## Saccharomyces cerevisiae Single-stranded DNA-binding protein RIM1, mitochondrial (RIM1)

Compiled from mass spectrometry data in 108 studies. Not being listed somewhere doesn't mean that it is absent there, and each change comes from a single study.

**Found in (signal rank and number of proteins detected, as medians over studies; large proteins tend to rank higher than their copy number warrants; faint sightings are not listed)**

- cultured cells — rank 520 of 2800 (90 studies, middle half 390 to 760)
- colonies — rank 550 of 2500 (1 study)
- meiotic cells — rank 620 of 2600 (1 study)

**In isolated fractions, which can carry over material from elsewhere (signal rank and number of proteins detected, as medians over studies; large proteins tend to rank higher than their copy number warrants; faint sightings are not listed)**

- cultured cells, mitochondria — rank 73 of 2600 (7 studies, 36 to 190)
- cultured cells, 3,000 g pellet — rank 110 of 3900 (1 study)
- cultured cells, 1,000 g pellet — rank 140 of 3900 (1 study)
- cultured cells, 6,000 g pellet — rank 310 of 4000 (1 study)
- cultured cells, chromatin — rank 380 of 4300 (2 studies, 330 to 420)
- cultured cells, nucleus — rank 530 of 3400 (2 studies, 140 to 920)
- cultured cells, insoluble fraction — rank 750 of 3200 (1 study)
- cultured cells, soluble fraction — rank 780 of 2700 (1 study)

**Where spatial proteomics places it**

- mitochondrion — yeast cells

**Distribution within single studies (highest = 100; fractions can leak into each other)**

- fractions of cultured cells: 100 kDa filter retentate 100, 50 kDa filter retentate 34, 30 kDa filter retentate 6
- fractions of cultured cells: 3,000 g pellet 100, 1,000 g pellet 81, 6,000 g pellet 23, 12,000 g pellet 1

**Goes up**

- nitrogen limitation (C/N 30) vs carbon limitation, in Saccharomyces cerevisiae chemostat cultures at dilution rate 0.2 per hour: 1.4-fold (n=2)
- nitrogen limitation (C/N 50) vs carbon limitation, in Saccharomyces cerevisiae chemostat cultures at dilution rate 0.2 per hour: 2.3-fold (n=2)
- nitrogen limitation (C/N 115) vs carbon limitation, in Saccharomyces cerevisiae chemostat cultures at dilution rate 0.2 per hour: 2.4-fold (n=2)
- Hsf1 depletion with Msn2/Msn4 deletion vs wild type, at 37 °C for 60 min, in Saccharomyces cerevisiae cells: 2.1-fold (n=2)
- UPF3 deletion vs wild type, in Saccharomyces cerevisiae cells: 1.9-fold (n=4)
- 48 h vs 24 h of growth, wild type, in Saccharomyces cerevisiae whole-cell lysates from liquid culture: 2.2-fold (n=4)
- 2 ug/ml tunicamycin (3 h) vs untreated, in whole-cell homogenate of Saccharomyces cerevisiae (strain SSY122) cells grown in SCD medium: 1.6-fold (n=3)
- ethanol vs glucose as carbon source, wild type, in Saccharomyces cerevisiae cells: 2.4-fold (n=4)
- prior heat shock vs no heat shock, 1 h glucose starvation, in haploid Saccharomyces cerevisiae cells grown in SCD medium: 2.2-fold (n=4)

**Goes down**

- ups1Δ vs wild type, in Saccharomyces cerevisiae cells grown in synthetic complete glucose medium: 1.7-fold (n=4)
- Zeocin vs untreated, in wild-type cells, in chromatin fraction of alpha-factor G1-arrested Saccharomyces cerevisiae cells: 2.7-fold (n=3)
- 10 mM 3-AT (15 min) vs untreated, monosome fraction, in sucrose gradient fractions of formaldehyde-crosslinked cytoplasmic extracts from Saccharomyces cerevisiae BY4741 cells: 3.5-fold (n=4)
- 37 °C vs 23 °C in wild type, in mitochondria isolated from Saccharomyces cerevisiae YPH499 cells: 1.9-fold (n=4)

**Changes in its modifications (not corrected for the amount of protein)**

- S134 phosphorylation (P32445): nitrogen starvation vs exponential growth, wild type, in Saccharomyces cerevisiae wild-type cells grown in synthetic dextrose complete medium: 1.9-fold lower (n=6)